== Metabolites in the liver of Ndufa9-floxed control mice ==

Floxed Ndufa9 mice received an AAV injection and served as controls for hepatocyte-specific loss of mitochondrial complex I. Ndufa9 is an accessory subunit needed for complex I to assemble and work. Livers were collected eight weeks after injection, snap-frozen and extracted with cold organic solvent for untargeted metabolite profiling.

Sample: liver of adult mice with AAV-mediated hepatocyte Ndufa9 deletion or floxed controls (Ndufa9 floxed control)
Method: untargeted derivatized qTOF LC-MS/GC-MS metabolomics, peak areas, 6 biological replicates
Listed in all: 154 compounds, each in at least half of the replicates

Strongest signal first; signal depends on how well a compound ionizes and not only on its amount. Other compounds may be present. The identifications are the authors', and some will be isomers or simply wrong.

rank	name
1	Nicotinamide
2	Taurine
3	Betaine
4	2-Aminoadipic acid
5	Ascorbic acid
6	CAR 2:0
7	UMP
8	Gluconic acid
9	Glutathione
10	Glycerol 3-phosphate
11	AMP
12	Glutathione disulfide
13	Glycerophosphocholine
14	Citric acid
15	Carnitine
16	Adenosine
17	Malic acid
18	N-Acetylglutamic acid
19	N-Methylglutamic acid
20	GMP
21	Inosine
22	Creatine
23	Fructose 6-phosphate
24	Lactic acid
25	Hypoxanthine
26	Glutamic acid
27	Phenylalanine
28	UDP-N-acetylglucosamine
29	N-Acetylneuraminic acid
30	5-Aminopentanoic acid
31	Uric acid
32	Ophthalmic acid
33	Leucine
34	Pyruvic acid
35	Pantothenic acid
36	LPC 16:0
37	Sedoheptulose 7-phosphate
38	Spermidine
39	Proline
40	Adenine
41	Tryptophan
42	Phosphocholine
43	Glutaric acid
44	Deoxycarnitine
45	Isoleucine
46	Cytidine
47	Glutamine
48	2-Hydroxybutyric acid
49	N-Acetylleucine
50	Succinic acid
51	3-Hydroxy-3-methylglutaric acid
52	Azelaic acid
53	S-Adenosylhomocysteine
54	Adipic acid
55	CMP
56	Cortisol
57	Suberic acid
58	Acetoin
59	Lysine
60	Alanine
61	Pyroglutamic acid
62	O-Acetylserine
63	Dimethylarginine
64	S-Adenosylmethionine
65	N-Acetylphenylalanine
66	Uridine
67	3-Hydroxysebacic acid
68	Histidine
69	Cytosine
70	Hydroxyphenyllactic acid
71	Lactoylglutathione
72	Glucuronic acid
73	Ursocholic acid
74	Spermine
75	Allantoin
76	cAMP
77	Guanosine
78	Ornithine
79	Thymidine monophosphate
80	Tyrosine
81	LPC 18:1
82	Undecanedioic acid
83	Xanthosine
84	Hexose
85	Cholic acid
86	3,3-Dimethylglutaric acid
87	6-Carboxyhexanoic acid
88	Aspartic acid
89	N-Acetylglycine
90	3alpha,7alpha-Dihydroxy-12-oxo-5beta-cholanoic acid
91	Trigonelline
92	Hydroxyisocaproic acid
93	Guanidinosuccinic acid
94	Muricholic acid
95	Pipecolic acid
96	Benzoic acid
97	Riboflavin
98	Gulonolactone
99	Creatinine
100	Sebacic acid
101	Valine
102	CDP-choline
103	Tetrahydrobiopterin
104	Glucaric acid
105	2-Hydroxyhexadecanoic acid
106	N-Acetyllysine
107	Citrulline
108	N-Acetylmethionine
109	Lumichrome
110	Hippuric acid
111	N-Acetylaspartic acid
112	Pyridoxal phosphate
113	Glycocholic acid
114	4-Hydroxybenzaldehyde
115	Threonine
116	4-Hydroxyphenylpyruvic acid
117	2-Hydroxyglutaric acid
118	Serine
119	N-Acetyltryptophan
120	Fumaric acid
121	Phosphoethanolamine
122	1-Methylhistidine
123	Sarcosine
124	Betaine aldehyde
125	3-Hydroxyoctanoic acid
126	Cortisone
127	Nor-deoxycholic acid
128	12-Hydroxydodecanoic acid
129	Fructose 1,6-bisphosphate
130	Phenyllactic acid
131	Raffinose
132	2-Hydroxytetradecanoic acid
133	10-Hydroxydecanoic acid
134	Glyceric acid
135	Biotin
136	Homoserine
137	N-Acetylcysteine
138	LPE 16:0
139	5-Oxohexanoic acid
140	Thiamine monophosphate
141	2-Ethyl-2-hydroxybutyric acid
142	Docosahexaenoic acid
143	N-Formylmethionine
144	Butyric acid
145	3-Methyl-2-oxobutanoic acid
146	Thymidine
147	3-Hydroxybenzaldehyde
148	4-Pyridoxic acid
149	Arginine
150	4-Hydroxybenzoic acid
151	Carnosine
152	Chenodeoxycholic acid
153	Deoxycholic acid
154	Eicosapentaenoic acid

Nicotinamide, taurine, betaine, ascorbic acid and acetylcarnitine are among the most intense signals, alongside reduced and oxidized glutathione. 2-Aminoadipic acid, an intermediate of lysine breakdown, ranks unusually high.